Nuclear-fraction proteome of hormone-starved human MCF7 breast cancer cells (1 to 163 of 981)

MCF7 is an estrogen receptor alpha-positive human breast adenocarcinoma cell line. Here the cells were estrogen-starved for six days in phenol red-free medium with charcoal-stripped serum and then treated with ethanol vehicle for 18 hours, serving as the control for estradiol treatment. After hypotonic Dounce lysis, the material pelleting at 1,000 g was taken as the nuclear fraction and solubilised in SDS-containing RIPA buffer. The procedure was designed to broaden proteome coverage rather than to yield pure compartments.

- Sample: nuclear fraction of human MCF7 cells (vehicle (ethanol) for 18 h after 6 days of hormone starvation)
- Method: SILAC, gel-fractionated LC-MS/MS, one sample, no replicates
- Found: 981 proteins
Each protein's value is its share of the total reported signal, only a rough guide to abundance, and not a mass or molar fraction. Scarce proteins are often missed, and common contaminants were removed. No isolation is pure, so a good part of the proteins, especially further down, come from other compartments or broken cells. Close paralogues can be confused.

1. Keratin, type II cytoskeletal 8 (KRT8) [P05787]; 29%, usual location: cytoplasm and nucleus
2. Keratin, type I cytoskeletal 18 (KRT18) [P05783]; 7.6%, usual location: nucleus and cytoplasm
3. Keratin, type I cytoskeletal 19 (KRT19) [P08727]; 6%
4. Histone H4 (H4C1) [P62805]; 4.3%, usual location: nucleus and chromosome
5. Actin, cytoplasmic 2 (ACTG1/ACTB) [P63261]; 2.6%, usual location: cytoplasm and cytoskeleton
6. Histone H1.4 (H1-4) [P10412]; 1.2%, usual location: nucleus and chromosome
7. Prelamin-A/C (LMNA) [P02545]; 1.2%, usual location: nucleus and nucleoplasm
8. 60 kDa heat shock protein, mitochondrial (HSPD1) [P10809]; 1.1%, usual location: mitochondrion
9. Heat shock cognate 71 kDa protein (HSPA8) [P11142]; 0.85%, usual location: cytoplasm and melanosome
10. Histone H1.5 (H1-5) [P16401]; 0.83%, usual location: nucleus and chromosome
11. Heterogeneous nuclear ribonucleoproteins A2/B1 (HNRNPA2B1) [P22626]; 0.82%, usual location: nucleus and nucleoplasm
12. ATP synthase F(1) complex subunit beta, mitochondrial (ATP5F1B) [P06576]; 0.8%, usual location: mitochondrion
13. Isocitrate dehydrogenase [NADP], mitochondrial (IDH2) [P48735]; 0.78%, usual location: mitochondrion
14. Protein disulfide-isomerase (P4HB) [P07237]; 0.76%, usual location: endoplasmic reticulum and melanosome
15. Heat shock protein HSP 90-beta (HSP90AB1) [P08238]; 0.75%, usual location: cytoplasm and melanosome
16. Histone H3.2 (H3C15/H3-4/H3-3A/…) [Q71DI3]; 0.72%, usual location: nucleus and chromosome
17. Peptidyl-prolyl cis-trans isomerase A (PPIA) [P62937]; 0.69%, usual location: cytoplasm and secreted
18. ATP synthase F(1) complex subunit alpha, mitochondrial (ATP5F1A) [P25705]; 0.68%, usual location: mitochondrion and cell membrane
19. Endoplasmic reticulum chaperone BiP (HSPA5) [P11021]; 0.63%, usual location: endoplasmic reticulum and melanosome
20. 14-3-3 protein epsilon (YWHAE) [P62258]; 0.61%, usual location: nucleus and cytoplasm
21. Alpha-enolase (ENO1) [P06733]; 0.59%, usual location: cytoplasm and cell membrane
22. Histone H2B type 1-L (H2BC13/H2BC14/H2BC15/…) [Q99880]; 0.58%, usual location: nucleus and chromosome
23. Histone H2A type 1-J (H2AC14/H2AC12/H2AJ/…) [Q99878]; 0.58%, usual location: nucleus and chromosome
24. Lamin-B1 (LMNB1) [P20700]; 0.52%, usual location: nucleus
25. Anterior gradient protein 2 homolog (AGR2) [O95994]; 0.51%, usual location: secreted and endoplasmic reticulum
26. Stress-70 protein, mitochondrial (HSPA9) [P38646]; 0.5%, usual location: mitochondrion and nucleus
27. Annexin A2 (ANXA2/ANXA2P2) [P07355]; 0.5%, usual location: secreted and extracellular space
28. Elongation factor Tu, mitochondrial (TUFM) [P49411]; 0.5%, usual location: mitochondrion
29. Heat shock 70 kDa protein 1B (HSPA1B/HSPA1A) [P0DMV9]; 0.47%, usual location: cytoplasm and cytoskeleton
30. Tubulin beta chain (TUBB/TUBB2B/TUBB2A) [P07437]; 0.46%, usual location: cytoplasm and cytoskeleton
31. 14-3-3 protein zeta/delta (YWHAZ) [P63104]; 0.46%, usual location: cytoplasm and melanosome
32. Plectin (PLEC) [Q15149]; 0.41%, usual location: cytoplasm and cytoskeleton
33. Tubulin alpha-1C chain (TUBA1C/TUBA1A/TUBA1B/…) [Q9BQE3]; 0.39%, usual location: cytoplasm and cytoskeleton
34. Malate dehydrogenase, mitochondrial (MDH2) [P40926]; 0.38%, usual location: mitochondrion
35. Mitochondrial adenyl nucleotide antiporter SLC25A24 (SLC25A24) [Q6NUK1]; 0.36%, usual location: mitochondrion
36. Elongation factor 1-gamma (EEF1G) [P26641]; 0.34%
37. Fructose-bisphosphate aldolase A (ALDOA) [P04075]; 0.34%, usual location: cytoplasm and myofibril
38. Nucleolin (NCL) [P19338]; 0.33%, usual location: nucleus and nucleolus
39. Heterogeneous nuclear ribonucleoprotein K (HNRNPK) [P61978]; 0.32%, usual location: cytoplasm and nucleus
40. Heterogeneous nuclear ribonucleoproteins C1/C2 (HNRNPC/HNRNPCL4/HNRNPCL1/…) [P07910]; 0.3%, usual location: nucleus
41. Thioredoxin domain-containing protein 5 (TXNDC5) [Q8NBS9]; 0.3%, usual location: endoplasmic reticulum
42. Heat shock protein HSP 90-alpha (HSP90AA1) [P07900]; 0.28%, usual location: nucleus and cytoplasm
43. Filamin-A (FLNA) [P21333]; 0.27%, usual location: cytoplasm and cell cortex
44. Peroxiredoxin-1 (PRDX1) [Q06830]; 0.26%, usual location: cytoplasm and melanosome
45. Cofilin-1 (CFL1/CFL2) [P23528]; 0.26%, usual location: nucleus and cytoplasm
46. Trifunctional enzyme subunit beta, mitochondrial (HADHB) [P55084]; 0.26%, usual location: mitochondrion and endoplasmic reticulum
47. Small ribosomal subunit protein uS9 (RPS16) [P62249]; 0.24%, usual location: cytoplasm and nucleus
48. Alpha-actinin-4 (ACTN4) [O43707]; 0.24%, usual location: nucleus and cytoplasm
49. Probable ATP-dependent RNA helicase DDX5 (DDX5) [P17844]; 0.23%, usual location: nucleus and nucleolus
50. Heat shock protein beta-1 (HSPB1) [P04792]; 0.23%, usual location: cytoplasm and nucleus
51. Heterogeneous nuclear ribonucleoprotein U (HNRNPU) [Q00839]; 0.23%, usual location: nucleus and chromosome
52. Peroxiredoxin-5, mitochondrial (PRDX5) [P30044]; 0.22%, usual location: mitochondrion and cytoplasm
53. Proliferation-associated protein 2G4 (PA2G4) [Q9UQ80]; 0.22%, usual location: cytoplasm and nucleus
54. High mobility group protein B1 (HMGB1/HMGB1P1) [P09429]; 0.22%, usual location: nucleus and chromosome
55. Protein disulfide-isomerase A4 (PDIA4) [P13667]; 0.22%, usual location: endoplasmic reticulum and melanosome
56. Endoplasmin (HSP90B1) [P14625]; 0.22%, usual location: endoplasmic reticulum and sarcoplasmic reticulum lumen
57. Dolichyl-diphosphooligosaccharide--protein glycosyltransferase 48 kDa subunit (DDOST) [P39656]; 0.21%, usual location: endoplasmic reticulum
58. Ubiquitin-ribosomal protein eL40 fusion protein (UBA52/RPS27A/UBB/…) [P62987]; 0.21%, usual location: cytoplasm and nucleus
59. Trifunctional enzyme subunit alpha, mitochondrial (HADHA) [P40939]; 0.21%, usual location: mitochondrion
60. Citrate synthase, mitochondrial (CS) [O75390]; 0.21%, usual location: mitochondrion
61. Heterogeneous nuclear ribonucleoprotein M (HNRNPM) [P52272]; 0.21%, usual location: nucleus and nucleolus
62. 10 kDa heat shock protein, mitochondrial (HSPE1) [P61604]; 0.21%, usual location: mitochondrion
63. Protein disulfide-isomerase A3 (PDIA3) [P30101]; 0.2%, usual location: endoplasmic reticulum and melanosome
64. Phosphoglycerate kinase 1 (PGK1) [P00558]; 0.19%, usual location: cytoplasm and cytosol
65. Neutral alpha-glucosidase AB (GANAB) [Q14697]; 0.18%, usual location: endoplasmic reticulum and Golgi
66. UDP-glucose 6-dehydrogenase (UGDH) [O60701]; 0.18%
67. Cathepsin D (CTSD) [P07339]; 0.18%, usual location: lysosome and melanosome
68. Non-selective voltage-gated ion channel VDAC1 (VDAC1) [P21796]; 0.18%, usual location: mitochondrion and cell membrane
69. Cytochrome c oxidase subunit 4 isoform 1, mitochondrial (COX4I1) [P13073]; 0.18%, usual location: mitochondrion
70. Galectin-3 (LGALS3) [P17931]; 0.18%, usual location: cytoplasm and nucleus
71. Heterogeneous nuclear ribonucleoprotein A1 (HNRNPA1/HNRNPA1L3/HNRNPA1L2) [P09651]; 0.18%, usual location: nucleus and cytoplasm
72. X-ray repair cross-complementing protein 6 (XRCC6) [P12956]; 0.17%, usual location: nucleus and chromosome
73. Glyceraldehyde-3-phosphate dehydrogenase (GAPDH) [P04406]; 0.17%, usual location: cytoplasm and cytosol
74. RNA-binding motif protein, X chromosome (RBMX/RBMXL1) [P38159]; 0.17%, usual location: nucleus
75. Glucosidase 2 subunit beta (PRKCSH) [P14314]; 0.16%, usual location: endoplasmic reticulum
76. Serpin H1 (SERPINH1) [P50454]; 0.16%, usual location: endoplasmic reticulum
77. Eukaryotic initiation factor 4A-I (EIF4A1/EIF4A2) [P60842]; 0.15%, usual location: cytoplasm and perinuclear region
78. Peptidyl-prolyl cis-trans isomerase B (PPIB) [P23284]; 0.15%, usual location: virion and endoplasmic reticulum
79. Heterogeneous nuclear ribonucleoprotein R (HNRNPR) [O43390]; 0.14%, usual location: nucleus and microsome
80. Adipocyte plasma membrane-associated protein (APMAP) [Q9HDC9]; 0.14%, usual location: membrane
81. Neuroblast differentiation-associated protein AHNAK (AHNAK) [Q09666]; 0.14%, usual location: nucleus
82. Protein disulfide-isomerase A6 (PDIA6) [Q15084]; 0.14%, usual location: endoplasmic reticulum and cell membrane
83. Large ribosomal subunit protein eL22 (RPL22) [P35268]; 0.14%, usual location: cytoplasm
84. Nucleophosmin (NPM1) [P06748]; 0.14%, usual location: nucleus and nucleolus
85. Heterogeneous nuclear ribonucleoprotein A3 (HNRNPA3) [P51991]; 0.14%, usual location: nucleus
86. Dolichyl-diphosphooligosaccharide--protein glycosyltransferase subunit 1 (RPN1) [P04843]; 0.14%, usual location: endoplasmic reticulum and melanosome
87. Interleukin enhancer-binding factor 2 (ILF2) [Q12905]; 0.14%, usual location: nucleus and nucleolus
88. Profilin-1 (PFN1) [P07737]; 0.14%, usual location: cytoplasm and cytoskeleton
89. Glutamate dehydrogenase 1, mitochondrial (GLUD1/GLUD2) [P00367]; 0.14%, usual location: mitochondrion and endoplasmic reticulum
90. ADP/ATP translocase 2 (SLC25A5) [P05141]; 0.13%, usual location: mitochondrion and membrane
91. Prohibitin 1 (PHB1) [P35232]; 0.13%, usual location: mitochondrion and nucleus
92. B-cell receptor-associated protein 31 (BCAP31) [P51572]; 0.13%, usual location: endoplasmic reticulum
93. Electron transfer flavoprotein subunit beta (ETFB) [P38117]; 0.13%, usual location: mitochondrion
94. Saccharopine dehydrogenase-like oxidoreductase (SCCPDH) [Q8NBX0]; 0.13%
95. Splicing factor, proline- and glutamine-rich (SFPQ) [P23246]; 0.13%, usual location: nucleus and cytoplasm
96. Elongation factor 2 (EEF2) [P13639]; 0.13%, usual location: cytoplasm and nucleus
97. Nucleoside diphosphate kinase A (NME1) [P15531]; 0.13%, usual location: cytoplasm and nucleus
98. ATP-dependent RNA helicase DDX39A (DDX39A/DDX39B) [O00148]; 0.12%, usual location: nucleus and cytoplasm
99. Large ribosomal subunit protein uL4 (RPL4) [P36578]; 0.12%, usual location: cytoplasm
100. Prohibitin-2 (PHB2) [Q99623]; 0.12%, usual location: mitochondrion and cytoplasm
101. Non-POU domain-containing octamer-binding protein (NONO) [Q15233]; 0.12%, usual location: nucleus and nucleolus
102. Myosin light polypeptide 6 (MYL6) [P60660]; 0.12%
103. Polyadenylate-binding protein 1 (PABPC1/PABPC3) [P11940]; 0.12%, usual location: cytoplasm and stress granule
104. Transitional endoplasmic reticulum ATPase (VCP) [P55072]; 0.12%, usual location: cytoplasm and cytosol
105. Heterochromatin protein 1-binding protein 3 (HP1BP3) [Q5SSJ5]; 0.11%, usual location: nucleus and chromosome
106. Cytochrome b-c1 complex subunit 1, mitochondrial (UQCRC1) [P31930]; 0.11%, usual location: mitochondrion
107. DNA-dependent protein kinase catalytic subunit (PRKDC) [P78527]; 0.11%, usual location: nucleus and nucleolus
108. Small ribosomal subunit protein uS11 (RPS14) [P62263]; 0.11%, usual location: cytoplasm and nucleus
109. Small ribosomal subunit protein eS25 (RPS25) [P62851]; 0.11%, usual location: cytoplasm
110. Histone H1.10 (H1-10) [Q92522]; 0.11%, usual location: nucleus and chromosome
111. Pyruvate kinase PKM (PKM) [P14618]; 0.11%, usual location: cytoplasm and nucleus
112. Large ribosomal subunit protein uL30 (RPL7) [P18124]; 0.11%, usual location: cytoplasm
113. High mobility group protein B2 (HMGB2) [P26583]; 0.11%, usual location: nucleus and chromosome
114. Enoyl-CoA hydratase, mitochondrial (ECHS1) [P30084]; 0.11%, usual location: mitochondrion
115. Triosephosphate isomerase (TPI1) [P60174]; 0.11%, usual location: cytoplasm
116. Non-selective voltage-gated ion channel VDAC2 (VDAC2) [P45880]; 0.11%, usual location: mitochondrion and membrane
117. Heat shock protein 75 kDa, mitochondrial (TRAP1) [Q12931]; 0.11%, usual location: mitochondrion
118. Hexokinase-1 (HK1) [P19367]; 0.1%, usual location: mitochondrion and cytoplasm
119. Serine/arginine-rich splicing factor 1 (SRSF1) [Q07955]; 0.1%, usual location: cytoplasm and nucleus
120. Calnexin (CANX) [P27824]; 0.1%, usual location: endoplasmic reticulum and mitochondrion
121. Small ribosomal subunit protein eS4, X isoform (RPS4X/RPS4Y2) [P62701]; 0.1%, usual location: cytoplasm and nucleus
122. Aspartate aminotransferase, mitochondrial (GOT2) [P00505]; 0.1%, usual location: mitochondrion and cell membrane
123. ATP synthase F(1) complex subunit delta, mitochondrial (ATP5F1D) [P30049]; 0.1%, usual location: mitochondrion
124. Leucine-rich PPR motif-containing protein, mitochondrial (LRPPRC) [P42704]; 0.1%, usual location: mitochondrion and nucleus
125. Heterogeneous nuclear ribonucleoprotein L (HNRNPL) [P14866]; 0.099%, usual location: nucleus and nucleoplasm
126. Very long-chain specific acyl-CoA dehydrogenase, mitochondrial (ACADVL) [P49748]; 0.099%, usual location: mitochondrion
127. Leucine-rich repeat-containing protein 59 (LRRC59) [Q96AG4]; 0.099%, usual location: microsome membrane and endoplasmic reticulum
128. Large ribosomal subunit protein eL13 (RPL13) [P26373]; 0.095%, usual location: cytoplasm
129. Transcription intermediary factor 1-beta (TRIM28) [Q13263]; 0.095%, usual location: nucleus
130. Small ribosomal subunit protein eS19 (RPS19) [P39019]; 0.094%, usual location: cytoplasm and nucleus
131. Guanine nucleotide-binding protein G(s) subunit alpha isoforms short (GNAS) [P63092]; 0.093%, usual location: cell membrane
132. Glucose-6-phosphate 1-dehydrogenase (G6PD) [P11413]; 0.092%, usual location: cytoplasm and cytosol
133. Large ribosomal subunit protein eL27 (RPL27) [P61353]; 0.09%, usual location: cytoplasm and cytosol
134. GTP-binding nuclear protein Ran (RAN) [P62826]; 0.09%, usual location: nucleus and cytoplasm
135. Tyrosine-protein phosphatase non-receptor type 1 (PTPN1) [P18031]; 0.089%, usual location: endoplasmic reticulum
136. Small ribosomal subunit protein uS2 (RPSA) [P08865]; 0.088%, usual location: cell membrane and cytoplasm
137. Dihydrolipoyllysine-residue succinyltransferase component of 2-oxoglutarate dehydrogenase complex, mitochondrial (DLST) [P36957]; 0.086%, usual location: mitochondrion and nucleus
138. Protein mago nashi homolog (MAGOH/MAGOHB) [P61326]; 0.085%, usual location: nucleus and cytoplasm
139. Heterogeneous nuclear ribonucleoprotein H (HNRNPH1) [P31943]; 0.084%, usual location: nucleus and nucleoplasm
140. Core histone macro-H2A.1 (MACROH2A1) [O75367]; 0.083%, usual location: nucleus and chromosome
141. Interleukin enhancer-binding factor 3 (ILF3) [Q12906]; 0.082%, usual location: nucleus and nucleolus
142. Large ribosomal subunit protein P2 (RPLP2) [P05387]; 0.082%
143. Histone H2B type 2-E (H2BC21/H2BC3/H2BC17/…) [Q16778]; 0.081%, usual location: nucleus and chromosome
144. Small ribosomal subunit protein RACK1 (RACK1) [P63244]; 0.081%, usual location: cell membrane and cytoplasm
145. Delta(3,5)-Delta(2,4)-dienoyl-CoA isomerase, mitochondrial (ECH1) [Q13011]; 0.08%, usual location: mitochondrion and peroxisome
146. Succinate--CoA ligase [ADP-forming] subunit beta, mitochondrial (SUCLA2) [Q9P2R7]; 0.08%, usual location: mitochondrion
147. Succinate--CoA ligase [GDP-forming] subunit beta, mitochondrial (SUCLG2) [Q96I99]; 0.079%, usual location: mitochondrion
148. Nuclear mitotic apparatus protein 1 (NUMA1) [Q14980]; 0.079%, usual location: nucleus and nucleoplasm
149. Large ribosomal subunit protein eL31 (RPL31) [P62899]; 0.079%, usual location: cytoplasm
150. Apoptosis-inducing factor 1, mitochondrial (AIFM1) [O95831]; 0.078%, usual location: mitochondrion and cytoplasm
151. Creatine kinase U-type, mitochondrial (CKMT1A) [P12532]; 0.078%, usual location: mitochondrion
152. Lamin-B2 (LMNB2) [Q03252]; 0.078%, usual location: nucleus
153. Fumarate hydratase, mitochondrial (FH) [P07954]; 0.077%, usual location: mitochondrion and cytoplasm
154. 3-hydroxyacyl-CoA dehydrogenase type-2 (HSD17B10) [Q99714]; 0.077%, usual location: mitochondrion
155. Histone-binding protein RBBP4 (RBBP4) [Q09028]; 0.076%, usual location: nucleus and chromosome
156. Serine hydroxymethyltransferase, mitochondrial (SHMT2) [P34897]; 0.075%, usual location: mitochondrion and cytoplasm
157. Protein SET (SET/SETSIP) [Q01105]; 0.074%, usual location: cytoplasm and cytosol
158. DNA topoisomerase 1 (TOP1) [P11387]; 0.074%, usual location: nucleus and nucleolus
159. Phosphoenolpyruvate carboxykinase [GTP], mitochondrial (PCK2) [Q16822]; 0.071%, usual location: mitochondrion
160. Elongation factor 1-delta (EEF1D) [P29692]; 0.071%, usual location: nucleus
161. Small nuclear ribonucleoprotein Sm D3 (SNRPD3) [P62318]; 0.071%, usual location: cytoplasm and cytosol
162. Epoxide hydrolase 1 (EPHX1) [P07099]; 0.07%, usual location: microsome membrane and endoplasmic reticulum
163. Rab GDP dissociation inhibitor beta (GDI2) [P50395]; 0.07%, usual location: cytoplasm and membrane

Histones H4, H1 and H3, lamin A/C and lamin B1 and hnRNPs mark the nuclear content. Keratin filaments rank highest, and mitochondrial proteins such as HSPD1, ATP synthase subunits and IDH2, along with ER proteins like P4HB and BiP, also sit near the top. This low-speed pellet is therefore a crude fraction that includes the cytoskeleton and other organelles.